NBEAL1 (Neurobeachin-like protein 1), Homo sapiens

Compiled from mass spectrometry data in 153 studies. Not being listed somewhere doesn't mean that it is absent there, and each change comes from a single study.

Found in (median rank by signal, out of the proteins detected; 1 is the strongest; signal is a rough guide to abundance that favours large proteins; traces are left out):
• A549-ACE2 cells (Homo sapiens with Severe acute respiratory syndrome coronavirus 2) | rank 1100 of 5700 (1 study)
• A549-ACE2 cells | rank 1300 of 5700 (1 study)
• A549-ACE2 cells (Homo sapiens with Severe acute respiratory syndrome-related coronavirus) | rank 1300 of 5700 (1 study)
• kidney tubular epithelial cells | rank 1900 of 9200 (1 study)
• urothelial cells | rank 1800 of 7500 (1 study)
• urothelial cells (Homo sapiens with BK polyomavirus) | rank 1800 of 7500 (1 study)
• renal proximal tubular epithelial cells | rank 2000 of 7500 (1 study)
• low-grade serous ovarian cancer cells | rank 1400 of 3400 (1 study)
• renal proximal tubular epithelial cells (Homo sapiens with BK polyomavirus) | rank 2000 of 7500 (1 study)
• NCI-H929 cells | rank 2300 of 8500 (1 study)
• OPM-2 cells | rank 2300 of 8100 (1 study)
• K029A cells | rank 2200 of 6600 (1 study)
• bone marrow mesenchymal stromal cells | rank 2100 of 5800 (1 study)
• A-498 cells | rank 2400 of 7400 (1 study)
• BT-20 cells | rank 2600 of 8100 (1 study)
• MRC-5 cells | rank 2300 of 5900 (1 study)
• MRC-5 cells (Homo sapiens with Simian adenovirus Y25 with Severe acute respiratory syndrome coronavirus 2) | rank 2400 of 5900 (1 study)
• synovial fibroblasts | rank 2500 of 6000 (1 study)
• ARPE-19 cells | rank 2900 of 8300 (1 study)
• intestinal epithelial cell monolayers | rank 2400 of 5500 (1 study)
• UPMM2 cells | rank 1800 of 3000 (1 study)
• COR-L24 cells | rank 3100 of 8500 (1 study)
• cultured adipocytes | rank 2700 of 6000 (1 study)
• brain | rank 2600 of 5500 (2 studies, 1500 to 3800)
• esophagus | rank 2800 of 6000 (1 study)
• D283 Med cells | rank 3500 of 9600 (1 study)
• organotypic epidermis | rank 3000 of 6700 (1 study)
• UPMM3 cells | rank 2100 of 3200 (1 study)
• Huh7 cells (Homo sapiens with MERS coronavirus) | rank 3100 of 6900 (1 study)
• mesenchymal stem cells | rank 3100 of 6900 (2 studies, 2000 to 4200)
• MCF7 cells | rank 3300 of 7600 (3 studies, 1600 to 4700)
• 1321N1 cells | rank 4000 of 11000 (1 study)
• Huh7 cells (Homo sapiens with SARS coronavirus) | rank 3100 of 6500 (1 study)
• SK-MEL-28 cells | rank 4200 of 11000 (1 study)
• MDA-MB-468 cells | rank 4200 of 11000 (1 study)
• A549 cells (Homo sapiens with Influenza A virus) | rank 3800 of 8800 (2 studies, 3100 to 4500)
• MCF7 and T47D cells | rank 3500 of 7400 (1 study)
• pancreatic stroma | rank 3000 of 5300 (1 study)
• sperm | rank 3400 of 6800 (2 studies, 2300 to 4500)
• JJN-3 cells | rank 3800 of 8400 (1 study)
• ovarian clear cell carcinoma cells | rank 3300 of 6100 (1 study)
• SaOS-2 cells | rank 3500 of 7000 (1 study)
• iPSC-derived astrocytes | rank 3500 of 6900 (2 studies, 2400 to 4600)
• placenta barrier model | rank 3600 of 7000 (1 study)
• TIG-3 cells | rank 3500 of 6700 (1 study)
• colon organoids | rank 3200 of 5400 (2 studies, 1900 to 4500)
• lung | rank 4300 of 9800 (2 studies, 3600 to 5000)
• cultured breast cell line | rank 3600 of 6900 (1 study)
• bronchial epithelial cells (Homo sapiens with Severe acute respiratory syndrome coronavirus 2) | rank 3200 of 5400 (1 study)
• MEL202 R625G-DEG cells | rank 3900 of 7900 (1 study)
• bronchial epithelial cells (Homo sapiens with Severe acute respiratory syndrome-related coronavirus) | rank 3200 of 5400 (1 study)
• intestinal organoid monolayers (Homo sapiens with microbial community) | rank 3500 of 6300 (1 study)
• primary hepatocytes | rank 3300 of 5400 (2 studies, 3100 to 3400)
• proximal tubular epithelial cells | rank 3600 of 6400 (1 study)
• retinal pigment epithelium | rank 3800 of 7100 (1 study)
• hepatic stellate cells | rank 3700 of 6400 (1 study)
• bronchial epithelial cells | rank 3400 of 5500 (1 study)
• Caco-2 cells | rank 3600 of 6000 (2 studies, 2800 to 4300)
• HT-29 cells | rank 4500 of 9400 (2 studies, 4200 to 4800)
• Caco-2 cells (Homo sapiens with Severe acute respiratory syndrome coronavirus 2) | rank 3400 of 5200 (1 study)
• pancreatic tumor | rank 4200 of 8200 (2 studies, 3800 to 4700)
• kidney | rank 3700 of 6400 (1 study)
• articular chondrocytes | rank 4000 of 7200 (1 study)
• Calu-3 cells (Homo sapiens with Severe acute respiratory syndrome coronavirus 2) | rank 4100 of 7500 (2 studies, 3400 to 4700)
• Hs 578T cells | rank 3500 of 5500 (1 study)
• enteroids | rank 3800 of 6300 (1 study)
• colon goblet cells | rank 4000 of 6800 (1 study)
• A549 cells (Homo sapiens with Simian adenovirus Y25 with Severe acute respiratory syndrome coronavirus 2) | rank 3900 of 6400 (1 study)
• iPSC-derived retinal pigment epithelium | rank 4200 of 7600 (1 study)
• liver | rank 3900 of 6100 (5 studies, 1600 to 4400)
• mesangial cells | rank 4100 of 6800 (1 study)
• LS1034 cells | rank 4500 of 7900 (1 study)
• MDA-MB-231 cells | rank 4600 of 8500 (6 studies, 3000 to 6600)
• HCCLM3 cells | rank 3900 of 5800 (1 study)
• valve interstitial cells | rank 4500 of 7600 (1 study)
• cancer cell lines | rank 4200 of 6600 (1 study)
• MM.1S cells | rank 4400 of 7000 (3 studies, 1300 to 4900)
• AsPC-1 cells | rank 4300 of 6700 (1 study)
• Huh7 cells | rank 4900 of 8700 (4 studies, 2900 to 5000)
• DLD-1 cells | rank 5100 of 9300 (2 studies, 5000 to 5100)
• HEK293 cells | rank 4800 of 8200 (4 studies, 4200 to 6300)
• A549 cells | rank 4800 of 8100 (7 studies, 3800 to 5700)
• A549-hACE2 cells (Homo sapiens with Severe acute respiratory syndrome coronavirus 2) | rank 4300 of 6700 (1 study)
• U2OS cells | rank 4600 of 7700 (4 studies, 3500 to 5100)
• RKO cells | rank 4100 of 5900 (1 study)
• A549-hACE2 cells | rank 4400 of 6700 (1 study)
• HMC3 cells | rank 4800 of 8200 (1 study)
• LNCaP cells | rank 4600 of 7600 (2 studies, 4300 to 5000)
• ovarian tumor | rank 5100 of 8900 (1 study)
• cancer-associated fibroblasts | rank 4400 of 6700 (2 studies, 3900 to 4900)
• bone marrow mesenchymal stem cells | rank 4600 of 7100 (1 study)
• HCT116 cells | rank 5100 of 8700 (3 studies, 4100 to 5900)
• Huh7 cells (Homo sapiens with Severe acute respiratory syndrome coronavirus 2) | rank 4800 of 7600 (1 study)
• prostate cancer organoids | rank 4700 of 7100 (1 study)
• hTERT RPE-1 cells | rank 4900 of 7800 (2 studies, 4000 to 5900)
• HFFF2 cells | rank 4600 of 6700 (1 study)
• transplanted colon organoids | rank 4600 of 6700 (1 study)
• kidney tubulointerstitium | rank 4700 of 6800 (1 study)
• iPSC-derived macrophages | rank 5400 of 9100 (1 study)
• osteoblasts | rank 4800 of 7100 (1 study)
• HEK293T cells | rank 5600 of 9600 (3 studies, 3300 to 6200)
• head and neck squamous cell carcinoma tumor | rank 5500 of 9200 (1 study)
• MIA PaCa-2 cells | rank 5300 of 8600 (1 study)
• SW1463 cells | rank 5400 of 8600 (1 study)
• HepG2 cells | rank 5400 of 8500 (3 studies, 5000 to 5600)
• HFFF-TERT fibroblasts (Homo sapiens with Human betaherpesvirus 5) | rank 5200 of 7800 (1 study)
• LP-1 cells | rank 5400 of 8100 (1 study)
• LS180 cells | rank 6300 of 11000 (1 study)
• HMy2.C1R cells | rank 5300 of 7700 (1 study)
• PC-3 cells | rank 5800 of 9000 (1 study)
• HAP1 cells | rank 5900 of 9000 (2 studies, 5800 to 6000)
• colorectal tumor | rank 6400 of 10000 (1 study)
• PSN1 cells | rank 6100 of 8900 (1 study)
• HT-1080 cells | rank 6100 of 8900 (1 study)
• foreskin fibroblasts | rank 6100 of 8800 (1 study)
• iPSC-derived cardiomyocytes | rank 7000 of 11000 (1 study)

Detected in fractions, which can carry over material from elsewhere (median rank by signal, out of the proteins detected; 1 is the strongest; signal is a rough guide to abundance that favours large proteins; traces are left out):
• retinal pigment epithelium, mitochondria-enriched fraction | rank 610 of 4100 (1 study)
• blood plasma, depleted of abundant proteins | rank 570 of 2200 (1 study)

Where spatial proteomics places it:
• cytosol | NCI-H727 cells, SGBS adipocytes, SGBS preadipocytes
• nucleus | U2OS cells

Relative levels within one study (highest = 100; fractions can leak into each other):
• kidney cancer cell lines 100, stomach cancer cell lines 64, pancreas cancer cell lines 63, liver cancer cell lines 63, down to haematopoietic and lymphoid cancer cell lines 32
• BT-20 cells 100, HCC1419 cells 98, T47D cells 81, MDA-MB-157 cells 75, down to CAL-51 cells 51
• TALL-104 cells 100, CCRF-SB cells 93, BE-13 cells 82, COG-LL-356h cells 74, down to COG-LL-394h cells 16
• COR-L24 cells 100, TT cells 8, SU.86.86 cells 4, KYSE-270 cells 2

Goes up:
• TGS1 knockdown vs control shRNA — human acute myeloid leukaemia cells — 2.3× (n=3)
• EBV infection (4 days) vs uninfected — primary B cells isolated from human peripheral blood and cultured — 1.6× (n=3)
• EBV infection (14 days) vs uninfected — primary B cells isolated from human peripheral blood and cultured — 1.9× (n=3)
• EBV infection (28 days) vs uninfected — primary B cells isolated from human peripheral blood and cultured — 1.8× (n=3)
• differentiated cells vs stem cells — differentiated epithelial cells of human colon organoids grown in vitro vs stem cells of human colon organoids grown in vitro — 1.6× (n=3)
• embryoid body differentiation vs undifferentiated stem cells — embryoid bodies differentiated from human HS980 embryonic stem cells vs human HS980 embryonic stem cells — 1.3× (n=3)
• gefitinib-resistant HCC827/GR vs parental HCC827 — human HCC827 lung adenocarcinoma cells — 1.6× (n=3)
• day 2 vs day 0 of neuronal differentiation — H9 human embryonic stem cells differentiating into induced neurons by NGN2 induction — 1.5× (n=2)
• day 4 vs day 0 of neuronal differentiation — H9 human embryonic stem cells differentiating into induced neurons by NGN2 induction — 1.3× (n=2)
• day 17 of differentiation vs day 0 — human induced pluripotent stem cells differentiated into keratinocytes in culture — 3.4× (n=5)
• day 13 of differentiation vs day 0 iPSCs — human Ff-I01 iPSCs differentiated into hepatocyte-like cells in 2D culture — 2.8× (n=3)
• day 17 of differentiation vs day 0 iPSCs — human Ff-I01 iPSCs differentiated into hepatocyte-like cells in 2D culture — 5.1× (n=2)
• day 21 of differentiation vs day 0 iPSCs — human Ff-I01 iPSCs differentiated into hepatocyte-like cells in 2D culture — 6.8× (n=3)
• apical-out suspension culture vs Matrigel culture, both in differentiation medium for 6 days — human jejunal enteroids derived from adult stem cells — 2.3× (n=4)
• TGF-β1 (10 days) vs untreated — human MCF10A cells — 1.5× (n=2)
• long-term estrogen deprivation vs parental regular medium — human MCF7 breast cancer cells — 1.8× (n=3)
• palbociclib (7 days) vs DMSO, in serum-containing medium — human MDA-MB-231 breast cancer cells — 1.5× (n=2)
• palbociclib (7 days) vs DMSO, serum-free medium for the last 24 h — human MDA-MB-231 breast cancer cells — 1.5× (n=3)
• wheldone (1 µM, 24 h) vs DMSO — human OV81.2 ovarian cancer cells — 5.9× (n=3)
• day 59 duct-like organoids vs day 13 pancreatic progenitors — pancreatic cells differentiated in vitro from human embryonic stem cell line HUES8 — 4× (n=3)
• ZNF217 knockout vs wild type — human RC-K8 lymphoma cell clones — 1.7× (n=4)
• MVA infection with cytosine arabinoside (12 h) vs mock-infected (12 h) — PMA-differentiated human THP-1 macrophages — 1.3× (n=2)
• aging vs control — human WI-38 fibroblast cells — 1.9×

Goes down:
• alpha variant SARS-CoV-2 (7 days) vs not infected — human Calu-3 lung adenocarcinoma cells — 1.4× (n=3)
• CB039 (24 h) vs DMSO — human HCT-116 colon cancer cells — 1.6× (n=4)
• chronic heat stress 39 °C for 1 day vs 37 °C, wild type — human HEK293T cells — 2.2× (n=3)
• DMAG-17 (3 days) vs untreated — proliferative early-passage human IMR90 lung fibroblasts — 2.4× (n=3)
• iPSC 201B7 vs parental dermal fibroblasts — human induced pluripotent stem cells 201B7 vs human dermal fibroblasts HDF1388 in culture — 2.5× (n=3)
• chronic BRAF-inhibitor resistant vs parental, both DMSO-treated — human K029A melanoma cells — 3.4× (n=3)
• squamous cell carcinoma vs adenocarcinoma — early-stage non-small cell lung cancer tumours — 1.4× (n=32)
• large cell neuroendocrine carcinoma vs adenocarcinoma — early-stage non-small cell lung cancer tumours — 1.4× (n=10)

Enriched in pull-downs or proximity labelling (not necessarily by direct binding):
• CAR-BirA BioID vs control construct — streptavidin pull-downs from human 16HBE bronchial epithelial cells — quantified only in CAR-BirA (n=4)
• IFNAR1-TurboID vs Lyn11-GFP-TurboID, no IFN-α2 — streptavidin pull-downs of biotinylated proteins from human MRC-5/hTERT lung fibroblasts expressing TurboID fusions — 7× (n=2)
• IFNAR1-TurboID vs Lyn11-GFP-TurboID, both with IFN-α2 for 60 min — streptavidin pull-downs of biotinylated proteins from human MRC-5/hTERT lung fibroblasts expressing TurboID fusions — 4.4× (n=3)

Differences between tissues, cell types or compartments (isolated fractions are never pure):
• membrane/organelle fraction vs cytosol, resting cells — Homo sapiens CD4+ T cells — 1.9× lower (n=3)

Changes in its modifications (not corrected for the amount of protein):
• S1339 phosphorylation (Q6ZS30): MRTX1257 (72 h) vs DMSO — human SW837 colorectal cancer cells — 2× higher (n=4)
• S2679 phosphorylation (Q6ZS30): CRP-XL (10 µg/ml, 5 min) vs resting — washed blood platelets from healthy adult volunteers — 4.6× higher (n=5)
• S2679 phosphorylation (Q6ZS30): 10% serum (10 min) vs untreated — human HepG2 cells — 1.8× higher (n=4)
• S2679 phosphorylation (Q6ZS30): 10% serum (10 min) vs untreated — human ML-1 cells — 1.5× higher (n=4)
• S734 phosphorylation (Q6ZS30): 10% serum (10 min) vs untreated — human cardiac myocytes (HCM) in culture — 2.9× lower (n=4)
• S734 phosphorylation (Q6ZS30): 10% serum (10 min) vs untreated — human DLD-1 cells — 2.1× lower (n=4)
• S734 phosphorylation (Q6ZS30): 10% serum (10 min) vs untreated — human HaCaT cells — 5.6× lower (n=4)
• S734 phosphorylation (Q6ZS30): 10% serum (10 min) vs untreated — human ML-1 cells — 4.3× lower (n=4)
• T2515 phosphorylation (Q6ZS30): 10% serum (10 min) vs untreated — human DLD-1 cells — 30× lower (n=4)